PRPF19, Pre-mRNA-processing factor 19 in Bos taurus

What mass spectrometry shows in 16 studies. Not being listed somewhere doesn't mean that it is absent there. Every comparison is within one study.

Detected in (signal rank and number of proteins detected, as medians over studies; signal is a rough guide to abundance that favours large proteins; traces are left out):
MDBK cells (Bos taurus with Caprine alphaherpesvirus 1)  #210 of 3100 (1 study)
MDBK cells  #230 of 3100 (1 study)
granulosa cells  #350 of 4100 (1 study)
myoblasts  #490 of 4800 (1 study)
rumen epithelium  #480 of 3000 (1 study)
corpus luteum  #410 of 1700 (1 study)
anterior pituitary  #710 of 3800 (1 study)
testis  #800 of 4400 (1 study)
cumulus cells  #600 of 2100 (1 study)
blastocyst  #660 of 2200 (2 studies, 580 to 730)
endometrial epithelial cells  #800 of 1700 (1 study)
submandibular gland  #1500 of 3100 (1 study)
arcuate nucleus  #1800 of 4300 (1 study)
kidney  #2200 of 5200 (1 study)

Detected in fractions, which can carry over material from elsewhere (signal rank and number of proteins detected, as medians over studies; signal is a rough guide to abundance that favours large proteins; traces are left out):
endometrium, decellularized extracellular matrix  #86 of 1900 (1 study)
oviduct, decellularized extracellular matrix  #190 of 2500 (1 study)
ovarian medulla, decellularized extracellular matrix  #200 of 2200 (1 study)
ovarian cortex, decellularized extracellular matrix  #200 of 1900 (1 study)

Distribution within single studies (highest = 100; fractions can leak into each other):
endometrium decellularized extracellular matrix 100, oviduct decellularized extracellular matrix 49, ovarian medulla decellularized extracellular matrix 48, ovarian cortex decellularized extracellular matrix 44

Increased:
pools of 4 in vivo-developed embryos from Holstein donor cows; blastocyst vs 8-12 cell stage: 6.1-fold (n=4)

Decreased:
corpus luteum of German Fleckvieh dairy cows; estrous cycle day 8-12 vs day 5-7: 2.6-fold (n=8)

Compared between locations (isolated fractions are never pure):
Bos taurus decellularized extracellular matrix; endometrium vs oviduct: 2-fold higher (n=10)